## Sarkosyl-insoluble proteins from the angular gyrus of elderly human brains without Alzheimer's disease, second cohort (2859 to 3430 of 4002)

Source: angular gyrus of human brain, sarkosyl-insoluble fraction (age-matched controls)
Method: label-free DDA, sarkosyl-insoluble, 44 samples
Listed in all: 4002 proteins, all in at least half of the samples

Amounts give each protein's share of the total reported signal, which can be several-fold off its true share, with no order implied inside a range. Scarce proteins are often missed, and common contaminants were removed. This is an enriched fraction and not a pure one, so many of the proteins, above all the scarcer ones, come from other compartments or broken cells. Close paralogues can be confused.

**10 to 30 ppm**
Symbol	Name
AASS	Alpha-aminoadipic semialdehyde synthase, mitochondrial
ABCA5	Cholesterol transporter ABCA5
ABCB4	Phosphatidylcholine translocator ABCB4
ABI3BP	Target of Nesh-SH3
ABR	Active breakpoint cluster region-related protein
ABRACL	Costars family protein ABRACL
ABTB2	Ankyrin repeat and BTB/POZ domain-containing protein 2
ACAD9	Complex I assembly factor ACAD9, mitochondrial
ACSL3	Fatty acid CoA ligase Acsl3
ACTN3	Alpha-actinin-3
ACTR5	Actin-related protein 5
ADGRG6	Adhesion G-protein coupled receptor G6
ADGRL2	Adhesion G protein-coupled receptor L2
ADGRV1	Adhesion G-protein coupled receptor V1
ADH1B	All-trans-retinol dehydrogenase [NAD(+)] ADH1B
AGFG1	Arf-GAP domain and FG repeat-containing protein 1
AGO3	Protein argonaute-3
AJM1	Apical junction component 1 homolog
AKAP11	A-kinase anchor protein 11
AKAP7	A-kinase anchor protein 7 isoform gamma
AKNA	Microtubule organization protein AKNA
AKR7A3	Aldo-keto reductase family 7 member A3
ALDH16A1	Aldehyde dehydrogenase family 16 member A1
ALDH3A2	Aldehyde dehydrogenase family 3 member A2
ALDH3B1	Aldehyde dehydrogenase family 3 member B1
ALOX15	Polyunsaturated fatty acid lipoxygenase ALOX15
ALYREF	THO complex subunit 4
AMHR2	Anti-Muellerian hormone type-2 receptor
ANKFY1	Rabankyrin-5
ANKRD36C	Ankyrin repeat domain-containing protein 36C
AP1S1	AP-1 complex subunit sigma-1A
APBB1	Amyloid beta precursor protein binding family B member 1
APOA2	Apolipoprotein A-II
APOBEC3F	DNA dC->dU-editing enzyme APOBEC-3F
APPL2	DCC-interacting protein 13-beta
ARF6	ADP-ribosylation factor 6
ARFGAP1	ADP-ribosylation factor GTPase-activating protein 1
ARG1	Arginase-1
ARHGAP23	Rho GTPase-activating protein 23
ARHGAP33	Rho GTPase-activating protein 33
ARHGEF1	Rho guanine nucleotide exchange factor 1
ARHGEF18	Rho guanine nucleotide exchange factor 18
ARID4A	AT-rich interactive domain-containing protein 4A
ARL8A	ADP-ribosylation factor-like protein 8A
ARL8B	ADP-ribosylation factor-like protein 8B
ASPM	Abnormal spindle-like microcephaly-associated protein
ATG16L2	Protein Atg16l2
ATG3	Ubiquitin-like-conjugating enzyme ATG3
ATM	Serine-protein kinase ATM
ATP10D	Phospholipid-transporting ATPase VD
ATP1B3	Sodium/potassium-transporting ATPase subunit beta-3
ATP5MF	ATP synthase F(0) complex subunit f, mitochondrial
ATP5MG	ATP synthase F(0) complex subunit g, mitochondrial
ATP6V0A2	V-type proton ATPase 116 kDa subunit a 2
ATP6V1G1	V-type proton ATPase subunit G 1
B3GNTL1	Queuosine-tRNA galactosyltransferase
BABAM1	BRISC and BRCA1-A complex member 1
BAIAP2L1	BAR/IMD domain-containing adapter protein 2-like 1
BARGIN	Bargin
BAX	Apoptosis regulator BAX
BAZ1B	Tyrosine-protein kinase BAZ1B
BBS7	BBSome complex member BBS7
BCAS3	BCAS3 microtubule associated cell migration factor
BCKDHB	2-oxoisovalerate dehydrogenase subunit beta, mitochondrial
BICD2	Protein bicaudal D homolog 2
BOLA2	BolA-like protein 2
BRD4	Bromodomain-containing protein 4
BROX	BRO1 domain-containing protein BROX
BUB1	Mitotic checkpoint serine/threonine-protein kinase BUB1
BZW1	eIF5-mimic protein 2
C11orf98	Uncharacterized protein C11orf98
C16orf96	Uncharacterized protein C16orf96
C1R	Complement C1r subcomponent
C2	Complement C2
C2CD5	C2 domain-containing protein 5
CACNA1S	Voltage-dependent L-type calcium channel subunit alpha-1S
CACNB1	Voltage-dependent L-type calcium channel subunit beta-1
CAMSAP1	Calmodulin-regulated spectrin-associated protein 1
CATSPER3	Cation channel sperm-associated protein 3
CAVIN4	Caveolae-associated protein 4
CBX3	Chromobox protein homolog 3
CCDC124	Coiled-coil domain-containing protein 124
CCDC136	Coiled-coil domain-containing protein 136
CCDC137	Coiled-coil domain-containing protein 137
CCDC168	Leucine-rich repeat transmembrane protein CCDC168
CCDC183	Coiled-coil domain-containing protein 183
CCDC33	Coiled-coil domain-containing protein 33
CCDC50	Coiled-coil domain-containing protein 50
CCDC85B	Coiled-coil domain-containing protein 85B
CCS	Copper chaperone for superoxide dismutase
CD38	ADP-ribosyl cyclase/cyclic ADP-ribose hydrolase 1
CD99L2	CD99 antigen-like protein 2
CDCA2	Cell division cycle-associated protein 2
CDY1	Testis-specific chromodomain protein Y 1
CEBPB	CCAAT/enhancer-binding protein beta
CEP20	Centrosomal protein 20
CEP250	Centrosome-associated protein CEP250
CEP290	Centrosomal protein of 290 kDa
CHAT	Choline O-acetyltransferase
CHD6	Chromodomain-helicase-DNA-binding protein 6
CHGB	Secretogranin-1
CHMP2A	Charged multivesicular body protein 2a
CHMP3	Charged multivesicular body protein 3
CHMP4A	Charged multivesicular body protein 4a
CIRBP	Cold-inducible RNA-binding protein
CISD1	CDGSH iron-sulfur domain-containing protein 1
CLNK	Cytokine-dependent hematopoietic cell linker
CNK3/IPCEF1	CNK3/IPCEF1 fusion protein
CNPY3	Protein canopy homolog 3
CNST	Consortin
CNTN5	Contactin-5
CNTRL	Centriolin
COA6	Cytochrome c oxidase assembly factor 6 homolog
COL18A1	Collagen alpha-1(XVIII) chain
COL24A1	Collagen alpha-1(XXIV) chain
COL25A1	Collagen alpha-1(XXV) chain
COL5A2	Collagen alpha-2(V) chain
COL7A1	Collagen alpha-1(VII) chain
COL9A2	Collagen alpha-2(IX) chain
COPA	Coatomer subunit alpha
CORO6	Coronin-6
CORO7	Coronin-7
COX7A2	Cytochrome c oxidase subunit 7A2, mitochondrial
COX7A2L	Cytochrome c oxidase subunit 7A2-like, mitochondrial
CPOX	Oxygen-dependent coproporphyrinogen-III oxidase, mitochondrial
CREBRF	CREB3 regulatory factor
CREG1	Protein CREG1
CSF1R	Macrophage colony-stimulating factor 1 receptor
CSMD1	CUB and sushi domain-containing protein 1
CSMD3	CUB and sushi domain-containing protein 3
CSPG4	Chondroitin sulfate proteoglycan 4
CSPG5	Chondroitin sulfate proteoglycan 5
CSTF2	Cleavage stimulation factor subunit 2
CTDP1	RNA polymerase II subunit A C-terminal domain phosphatase
CTHRC1	Collagen triple helix repeat-containing protein 1
CTSG	Cathepsin G
CUX1	Homeobox protein cut-like 1
CUX2	Homeobox protein cut-like 2
CYB5B	Cytochrome b5 type B
CYBRD1	Plasma membrane ascorbate-dependent reductase CYBRD1
CYP4F8	Cytochrome P450 4F8
DAZAP1	DAZ-associated protein 1
DCHS1	Protocadherin-16
DCN	Decorin
DCPS	m7GpppX diphosphatase
DCTN5	Dynactin subunit 5
DCUN1D2	DCN1-like protein 2
DDI1	Protein DDI1 homolog 1
DDI2	Protein DDI1 homolog 2
DDX3X	ATP-dependent RNA helicase DDX3X
DDX43	Probable ATP-dependent RNA helicase DDX43
DFFA	DNA fragmentation factor subunit alpha
DGKB	Diacylglycerol kinase beta
DGKG	Diacylglycerol kinase gamma
DGKH	Diacylglycerol kinase eta
DHX58	ATP-dependent RNA helicase DHX58
DIDO1	Death-inducer obliterator 1
DISC1	Disrupted in schizophrenia 1 protein
DMWD	Dystrophia myotonica WD repeat-containing protein
DNAH5	Dynein axonemal heavy chain 5
DNAJA1	DnaJ homolog subfamily A member 1
DNAJB4	DnaJ homolog subfamily B member 4
DNMBP	Dynamin-binding protein
DPP8	Dipeptidyl peptidase 8
DSCAML1	Cell adhesion molecule DSCAML1
DYNLRB1	Dynein light chain roadblock-type 1
EAF1	ELL-associated factor 1
EBAG9	Receptor-binding cancer antigen expressed on SiSo cells
EGFL7	Epidermal growth factor-like protein 7
EIF1	Eukaryotic translation initiation factor 1
EIF3H	Eukaryotic translation initiation factor 3 subunit H
ELOC	Elongin-C
EML4	Echinoderm microtubule-associated protein-like 4
EMSY	BRCA2-interacting transcriptional repressor EMSY
ENAH	Protein enabled homolog
ENG	Endoglin
ENKD1	Enkurin domain-containing protein 1
ENPP2	Autotaxin
ENPP4	Bis(5'-adenosyl)-triphosphatase ENPP4
EP300	Histone acetyltransferase p300
EP400	E1A-binding protein p400
EPHA3	Ephrin type-A receptor 3
EPN2	Epsin-2
ERI3	ERI1 exoribonuclease 3
ERO1B	ERO1-like protein beta
ESYT1	Extended synaptotagmin-1
ESYT3	Extended synaptotagmin-3
EXOC1	Exocyst complex component 1
EXPH5	Exophilin-5
EXTL2	Exostosin-like 2
FAAH2	Fatty-acid amide hydrolase 2
FAM133B	Protein FAM133B
FAM136A	Protein FAM136A
FAM169A	Soluble lamin-associated protein of 75 kDa
FAM90A27P	Protein FAM90A27P
FANCI	Fanconi anemia group I protein
FBXO28	F-box only protein 28
FCGR3A	Low affinity immunoglobulin gamma Fc region receptor III-A
FECH	Ferrochelatase, mitochondrial
FGFR4	Fibroblast growth factor receptor 4
FILIP1L	Filamin A-interacting protein 1-like
FKBP2	Peptidyl-prolyl cis-trans isomerase FKBP2
FNBP4	Formin-binding protein 4
FOLR2	Folate receptor beta
FRAS1	Extracellular matrix organizing protein FRAS1
FRYL	Protein furry homolog-like
FXR2	RNA-binding protein FXR2
GALNT4	Polypeptide N-acetylgalactosaminyltransferase 4
GALT	Galactose-1-phosphate uridylyltransferase
GART	Trifunctional purine biosynthetic protein adenosine-3
GATD1	Glutamine amidotransferase-like class 1 domain-containing protein 1
GBE1	1,4-alpha-glucan-branching enzyme
GFM1	Elongation factor G, mitochondrial
GFPT2	Glutamine--fructose-6-phosphate aminotransferase [isomerizing] 2
GGPS1	Geranylgeranyl pyrophosphate synthase
GGT1	Glutathione hydrolase 1 proenzyme
GLG1	Golgi apparatus protein 1
GLI2	Zinc finger protein GLI2
GMFG	Glia maturation factor gamma
GOLGB1	Golgin subfamily B member 1
GPC5	Glypican-5
GPR37	Prosaposin receptor GPR37
GRIP1	Glutamate receptor-interacting protein 1
GRIPAP1	GRIP1-associated protein 1
GRK2	Beta-adrenergic receptor kinase 1
GSDME	Gasdermin-E
GSK3B	Glycogen synthase kinase-3 beta
GSPT1	Eukaryotic peptide chain release factor GTP-binding subunit ERF3A
GTF3C1	General transcription factor 3C polypeptide 1
GUCY1A2	Guanylate cyclase soluble subunit alpha-2
HACL1	2-hydroxyacyl-CoA lyase 1
HAPLN3	Hyaluronan and proteoglycan link protein 3
HBG1	Hemoglobin subunit gamma-1
HDAC7	Histone deacetylase 7
HDC	Histidine decarboxylase
HDDC2	5'-deoxynucleotidase HDDC2
HDHD3	Haloacid dehalogenase-like hydrolase domain-containing protein 3
HES1	Transcription factor HES-1
HMGCL	Hydroxymethylglutaryl-CoA lyase, mitochondrial
HOOK3	Protein Hook homolog 3
IARS2	Isoleucine--tRNA ligase, mitochondrial
ID1	DNA-binding protein inhibitor ID-1
IDI1	Isopentenyl-diphosphate Delta-isomerase 1
IFT81	Intraflagellar transport protein 81 homolog
IGHV3-72	Immunoglobulin heavy variable 3-72
IGHV4-28	Immunoglobulin heavy variable 4-28
IGHV5-10-1	Immunoglobulin heavy variable 5-10-1
IGKV1-6	Immunoglobulin kappa variable 1-6
IGKV2-30	Immunoglobulin kappa variable 2-30
IGKV3D-7	Immunoglobulin kappa variable 3D-7
IGLL1	Immunoglobulin lambda-like polypeptide 1
IGLV2-11	Immunoglobulin lambda variable 2-11
IGLV2-18	Immunoglobulin lambda variable 2-18
IGSF22	Immunoglobulin superfamily member 22
IGSF9B	Protein turtle homolog B
ILKAP	Integrin-linked kinase-associated serine/threonine phosphatase 2C
INPP4A	Inositol polyphosphate-4-phosphatase type I A
IRX5	Iroquois-class homeodomain protein IRX-5
ISG20L2	Interferon-stimulated 20 kDa exonuclease-like 2
ISLR	Immunoglobulin superfamily containing leucine-rich repeat protein
ITGA3	Integrin alpha-3
ITGB4	Integrin beta-4
ITIH6	Inter-alpha-trypsin inhibitor heavy chain H6
ITPK1	Inositol-tetrakisphosphate 1-kinase
ITPKA	Inositol-trisphosphate 3-kinase A
JMJD1C	Probable JmjC domain-containing histone demethylation protein 2C
KCNQ2	Potassium voltage-gated channel subfamily KQT member 2
KCTD8	BTB/POZ domain-containing protein KCTD8
KIAA1549	UPF0606 protein KIAA1549
KIAA1958	Uncharacterized protein KIAA1958
KIF18A	Kinesin-like protein KIF18A
KIF21B	Kinesin-like protein KIF21B
KLC3	Kinesin light chain 3
KMT2E	Inactive histone-lysine N-methyltransferase 2E
KNTC1	Kinetochore-associated protein 1
L3HYPDH	Trans-3-hydroxy-L-proline dehydratase
LACTB2	Endoribonuclease LACTB2
LAMA4	Laminin subunit alpha-4
LAMC2	Laminin subunit gamma-2
LAMC3	Laminin subunit gamma-3
LARP4B	La-related protein 4B
LENG9	Leukocyte receptor cluster member 9
LIN7A	Protein lin-7 homolog A
LINGO1	Leucine-rich repeat and immunoglobulin-like domain-containing nogo receptor-interacting protein 1
LIPA	Lysosomal acid lipase/cholesteryl ester hydrolase
LMOD1	Leiomodin-1
LNX2	Ligand of Numb protein X 2
LYRM4	LYR motif-containing protein 4
LZIC	Protein LZIC
MAFK	Transcription factor MafK
MAGI3	Membrane-associated guanylate kinase, WW and PDZ domain-containing protein 3
MAN2A2	Alpha-mannosidase 2x
MAPKAP1	Target of rapamycin complex 2 subunit MAPKAP1
MAST2	Microtubule-associated serine/threonine-protein kinase 2
MCF2L	Guanine nucleotide exchange factor DBS
MCMBP	Mini-chromosome maintenance complex-binding protein
MDK	Midkine
MDM1	Nuclear protein MDM1
MECP2	Methyl-CpG-binding protein 2
MED13L	Mediator of RNA polymerase II transcription subunit 13-like
MELTF	Melanotransferrin
METRNL	Meteorin-like protein
MFAP2	Microfibrillar-associated protein 2
MGAT4B	Alpha-1,3-mannosyl-glycoprotein 4-beta-N-acetylglucosaminyltransferase B
MGAT5B	Alpha-1,6-mannosylglycoprotein 6-beta-N-acetylglucosaminyltransferase B
MGLL	Monoglyceride lipase
MIS18BP1	Mis18-binding protein 1
MIX23	Protein MIX23
MMAB	Corrinoid adenosyltransferase MMAB
MOB1A	MOB kinase activator 1A
MOBP	Myelin-associated oligodendrocyte basic protein
MOCS1	Molybdenum cofactor biosynthesis protein 1
MORC1	MORC family CW-type zinc finger protein 1
MPZ	Myelin protein P0
MRC1	Macrophage mannose receptor 1
MRO	Protein maestro
MROH2B	Maestro heat-like repeat-containing protein family member 2B
MSH5	MutS protein homolog 5
MT-CO1	Cytochrome c oxidase subunit 1
MT-CO3	Cytochrome c oxidase subunit 3
MTCL2	Microtubule cross-linking factor 2
MTSS1	Protein MTSS 1
MTURN	Maturin
MTUS1	Microtubule-associated tumor suppressor 1
MUC16	Mucin-16
MXRA5	Matrix-remodeling-associated protein 5
MYO1A	Unconventional myosin-Ia
MYO1D	Unconventional myosin-Id
MYO3A	Myosin-IIIa
NCOR1	Nuclear receptor corepressor 1
NDP	Norrin
NDRG3	Protein NDRG3
NDUFA7	NADH dehydrogenase [ubiquinone] 1 alpha subcomplex subunit 7
NDUFB10	NADH dehydrogenase [ubiquinone] 1 beta subcomplex subunit 10
NDUFS8	NADH dehydrogenase [ubiquinone] iron-sulfur protein 8, mitochondrial
NFKB2	Nuclear factor NF-kappa-B p100 subunit
NFRKB	Nuclear factor related to kappa-B-binding protein
NHLRC3	NHL repeat-containing protein 3
NID2	Nidogen-2
NIM1K	Serine/threonine-protein kinase NIM1
NIN	Ninein
NLGN2	Neuroligin-2
NOLC1	Nucleolar and coiled-body phosphoprotein 1
NPHP4	Nephrocystin-4
NRAP	Nebulin-related-anchoring protein
NTN1	Netrin-1
NTNG2	Netrin-G2
NUAK2	NUAK family SNF1-like kinase 2
NUDT14	Uridine diphosphate glucose pyrophosphatase NUDT14
NUDT2	Bis(5'-nucleosyl)-tetraphosphatase [asymmetrical]
NUGGC	Nuclear GTPase SLIP-GC
NUMB	Protein numb homolog
ODF2	Outer dense fiber protein 2
OFD1	Centriole and centriolar satellite protein OFD1
OSGIN2	Oxidative stress-induced growth inhibitor 2
PATJ	InaD-like protein
PBRM1	Protein polybromo-1
PCNX3	Pecanex-like protein 3
PCYOX1	Prenylcysteine oxidase 1
PDE12	2',5'-phosphodiesterase 12
PDE6D	Retinal rod rhodopsin-sensitive cGMP 3',5'-cyclic phosphodiesterase subunit delta
PGS1	CDP-diacylglycerol--glycerol-3-phosphate 3-phosphatidyltransferase, mitochondrial
PHF3	PHD finger protein 3
PHLDB1	Pleckstrin homology-like domain family B member 1
PHYHD1	Phytanoyl-CoA dioxygenase domain-containing protein 1
PIAS2	E3 SUMO-protein ligase PIAS2
PIP5K1C	Phosphatidylinositol 4-phosphate 5-kinase type-1 gamma
PKDREJ	Polycystin family receptor for egg jelly
PKMYT1	Membrane-associated tyrosine- and threonine-specific cdc2-inhibitory kinase
PKP4	Plakophilin-4
PLCH1	1-phosphatidylinositol 4,5-bisphosphate phosphodiesterase eta-1
PLLP	Plasmolipin
PLOD3	Multifunctional procollagen lysine hydroxylase and glycosyltransferase LH3
PMVK	Phosphomevalonate kinase
POLD1	DNA polymerase delta catalytic subunit
POTEKP	Putative beta-actin-like protein 3
PPFIA2	Liprin-alpha-2
PPIL1	Peptidyl-prolyl cis-trans isomerase-like 1
PPM1K	Protein phosphatase Mn(2+)-dependent 1K
PPP1R21	Protein phosphatase 1 regulatory subunit 21
PPP2CB	Serine/threonine-protein phosphatase 2A catalytic subunit beta isoform
PPP4R4	Serine/threonine-protein phosphatase 4 regulatory subunit 4
PRKAG2	5'-AMP-activated protein kinase subunit gamma-2
PRR12	Proline-rich protein 12
PRRC2B	Protein PRRC2B
PRRT1	Proline-rich transmembrane protein 1
PRXL2B	Prostamide/prostaglandin F synthase
PSG9	Pregnancy-specific beta-1-glycoprotein 9
PSMD12	26S proteasome non-ATPase regulatory subunit 12
PSMD7	26S proteasome non-ATPase regulatory subunit 7
PSMD9	26S proteasome non-ATPase regulatory subunit 9
PSPH	Phosphoserine phosphatase
PTGES3	Prostaglandin E synthase 3
PTPN14	Tyrosine-protein phosphatase non-receptor type 14
PTPN23	Tyrosine-protein phosphatase non-receptor type 23
PTPRH	Receptor-type tyrosine-protein phosphatase H
PUDP	Pseudouridine-5'-phosphatase
PUM1	Pumilio homolog 1
PURB	Transcriptional regulator protein Pur-beta
PXK	PX domain-containing protein kinase-like protein
Q8N2B8	Putative uncharacterized protein FLJ33534
RAB11FIP1	Rab11 family-interacting protein 1
RAB6D	Ras-related protein Rab-6D
RABGAP1	Rab GTPase-activating protein 1
RANBP6	Ran-binding protein 6
RAP1GAP	Rap1 GTPase-activating protein 1
RASGRF1	Ras-specific guanine nucleotide-releasing factor 1
RASIP1	Ras-interacting protein 1
RBBP6	E3 ubiquitin-protein ligase RBBP6
RBM39	RNA-binding protein 39
RBM44	RNA-binding protein 44
RBM45	RNA-binding protein 45
RBP4	Retinol-binding protein 4
RBPMS2	RNA-binding protein with multiple splicing 2
RBSN	Rabenosyn-5
RBX1	E3 ubiquitin-protein ligase RBX1
RGMA	Repulsive guidance molecule A
RGS12	Regulator of G-protein signaling 12
RGS14	Regulator of G-protein signaling 14
RHEB	GTP-binding protein Rheb
RIGI	Antiviral innate immune response receptor RIG-I
RIMS3	Regulating synaptic membrane exocytosis protein 3
RMDN2	Regulator of microtubule dynamics protein 2
RNF40	E3 ubiquitin-protein ligase BRE1B
RP1L1	Retinitis pigmentosa 1-like 1 protein
RPE	Ribulose-phosphate 3-epimerase
RPL35A	Large ribosomal subunit protein eL33
RPL36A	Large ribosomal subunit protein eL42
RPL37A	Large ribosomal subunit protein eL43
RPP30	Ribonuclease P protein subunit p30
RPS10	Small ribosomal subunit protein eS10
RRP1B	Ribosomal RNA processing protein 1 homolog B
RSRC2	Arginine/serine-rich coiled-coil protein 2
RTCA	RNA 3'-terminal phosphate cyclase
RTRAF	RNA transcription, translation and transport factor protein
RUFY1	RUN and FYVE domain-containing protein 1
RUFY2	RUN and FYVE domain-containing protein 2
RUVBL1	RuvB-like 1
RXYLT1	Ribitol-5-phosphate xylosyltransferase 1
SAMD9L	Sterile alpha motif domain-containing protein 9-like
SAP18	Histone deacetylase complex subunit SAP18
SCLT1	Sodium channel and clathrin linker 1
SCYL2	SCY1-like protein 2
SDC4	Syndecan-4
SEC22B	Vesicle-trafficking protein SEC22b
SEC23A	Protein transport protein Sec23A
SELENOW	Selenoprotein W
SEMA6D	Semaphorin-6D
SERPINA10	Protein Z-dependent protease inhibitor
SERPINB8	Serpin B8
SERPINI1	Neuroserpin
SETD7	Histone-lysine N-methyltransferase SETD7
SGMS1	Phosphatidylcholine:ceramide cholinephosphotransferase 1
SH3PXD2B	SH3 and PX domain-containing protein 2B
SHISA4	Protein shisa-4
SHPK	Sedoheptulokinase
SLC16A1	Monocarboxylate transporter 1
SLC22A9	Organic anion transporter 7
SLC27A2	Long-chain fatty acid transport protein 2
SLC4A1	Band 3 anion transport protein
SLC4A10	Sodium-driven chloride bicarbonate exchanger
SLK	STE20-like serine/threonine-protein kinase
SMARCA1	SWI/SNF-related matrix-associated actin-dependent regulator of chromatin subfamily A member 1
SMARCC2	SWI/SNF complex subunit SMARCC2
SMC6	Structural maintenance of chromosomes protein 6
SMS	Spermine synthase
SNRPB	Small nuclear ribonucleoprotein-associated proteins B and B'
SNTB1	Beta-1-syntrophin
SNX3	Sorting nexin-3
SORBS1	Sorbin and SH3 domain-containing protein 1
SOWAHB	Ankyrin repeat domain-containing protein SOWAHB
SOX6	Transcription factor SOX-6
SPAG5	Sperm-associated antigen 5
SPECC1	Cytospin-B
SPEF2	Sperm flagellar protein 2
SPEM3	Uncharacterized protein SPEM3
SPOCK1	Testican-1
SPR	Sepiapterin reductase
SPRY1	Protein sprouty homolog 1
SREBF2	Sterol regulatory element-binding protein 2
SRGAP3	SLIT-ROBO Rho GTPase-activating protein 3
SRP19	Signal recognition particle 19 kDa protein
SRP54	Signal recognition particle subunit SRP54
SRP68	Signal recognition particle subunit SRP68
SRP72	Signal recognition particle subunit SRP72
SRSF6	Serine/arginine-rich splicing factor 6
SST	Somatostatin
ST6GALNAC1	Alpha-N-acetylgalactosaminide alpha-2,6-sialyltransferase 1
STAC3	SH3 and cysteine-rich domain-containing protein 3
STIM1	Stromal interaction molecule 1
STUB1	E3 ubiquitin-protein ligase CHIP
STXBP5L	Syntaxin-binding protein 5-like
SUMO2	Small ubiquitin-related modifier 2
SYCP2	Synaptonemal complex protein 2
SYNE2	Nesprin-2
SYNGAP1	Ras/Rap GTPase-activating protein SynGAP
SYNGR1	Synaptogyrin-1
SYNPR	Synaptoporin
SYNRG	Synergin gamma
SYTL4	Synaptotagmin-like protein 4
TATDN1	Deoxyribonuclease TATDN1
TAX1BP3	Tax1-binding protein 3
TBC1D31	TBC1 domain family member 31
TBC1D8B	TBC1 domain family member 8B
TDRKH	Tudor and KH domain-containing protein
TFB2M	Dimethyladenosine transferase 2, mitochondrial
THSD7A	Thrombospondin type-1 domain-containing protein 7A
TMEM132A	Transmembrane protein 132A
TMEM132B	Transmembrane protein 132B
TMEM256	Transmembrane protein 256
TMT1A	Thiol S-methyltransferase TMT1A
TNS3	Tensin-3
TOGARAM2	TOG array regulator of axonemal microtubules protein 2
TP53I3	Quinone oxidoreductase PIG3
TPRG1L	Tumor protein p63-regulated gene 1-like protein
TRAK1	Trafficking kinesin-binding protein 1
TRIM21	E3 ubiquitin-protein ligase TRIM21
TRIM33	E3 ubiquitin-protein ligase TRIM33
TRIM45	E3 ubiquitin-protein ligase TRIM45
TRIM47	E3 ubiquitin-protein ligase TRIM47
TRIM65	E3 ubiquitin-protein ligase TRIM65
TRIP12	E3 ubiquitin-protein ligase TRIP12
TRPM5	Transient receptor potential cation channel subfamily M member 5
TSGA10	Testis-specific gene 10 protein
TTC28	Tetratricopeptide repeat protein 28
TTC8	Tetratricopeptide repeat protein 8
TTC9	Tetratricopeptide repeat protein 9A
TTR	Transthyretin
TUBA3E	Tubulin alpha-3E chain
TUBB1	Tubulin beta-1 chain
TUBGCP6	Gamma-tubulin complex component 6
TXNDC11	Thioredoxin domain-containing protein 11
TXNDC5	Thioredoxin domain-containing protein 5
UBA2	SUMO-activating enzyme subunit 2
UBE3A	Ubiquitin-protein ligase E3A
UBFD1	Ubiquitin domain-containing protein UBFD1
UBQLN2	Ubiquilin-2
UBTF	Nucleolar transcription factor 1
UFC1	Ubiquitin-fold modifier-conjugating enzyme 1
ULK4	Serine/threonine-protein kinase ULK4
UNC13A	Protein unc-13 homolog A
UNC79	Protein unc-79 homolog
UPF1	Regulator of nonsense transcripts 1
USP21	Ubiquitin carboxyl-terminal hydrolase 21
USP4	Ubiquitin carboxyl-terminal hydrolase 4
USP9Y	Ubiquitin carboxyl-terminal hydrolase 9Y
UTP14A	U3 small nucleolar RNA-associated protein 14 homolog A
UTP14C	U3 small nucleolar RNA-associated protein 14 homolog C
UTP20	Small subunit processome component 20 homolog
VPS45	Vacuolar protein sorting-associated protein 45
VPS4B	Vacuolar protein sorting-associated protein 4B
VTI1B	Vesicle transport through interaction with t-SNAREs homolog 1B
VWA7	von Willebrand factor A domain-containing protein 7
WDR17	WD repeat-containing protein 17
WDR64	WD repeat-containing protein 64
WDR90	WD repeat-containing protein 90
WNT2B	Protein Wnt-2b
XPO1	Exportin-1
YBX1	Y-box-binding protein 1
ZBTB11	Zinc finger and BTB domain-containing protein 11
ZBTB41	Zinc finger and BTB domain-containing protein 41
ZC3H18	Zinc finger CCCH domain-containing protein 18
ZC3H6	Zinc finger CCCH domain-containing protein 6
ZFHX3	Zinc finger homeobox protein 3
ZMYM2	Zinc finger MYM-type protein 2
ZMYM4	Zinc finger MYM-type protein 4
ZNF185	Zinc finger protein 185
ZNF513	Zinc finger protein 513
ZNF608	Zinc finger protein 608
ZNF644	Zinc finger protein 644
ZNF831	Zinc finger protein 831
ZSCAN32	Zinc finger and SCAN domain-containing protein 32